CCR4-NOT transcription complex subunit 3 (CNOT3) in Chlorocebus sabaeus

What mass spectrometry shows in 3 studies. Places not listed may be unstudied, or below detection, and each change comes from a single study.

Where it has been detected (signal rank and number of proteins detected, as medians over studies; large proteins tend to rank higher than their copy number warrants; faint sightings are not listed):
  COS-7 cells | no. 3100 of 7900 (1 study)
  Vero E6 cells | no. 2800 of 5100 (2 studies, 1500 to 4000)
  Vero E6 cells (Chlorocebus sabaeus with Severe acute respiratory syndrome coronavirus 2) | no. 2900 of 5200 (2 studies, 2100 to 3700)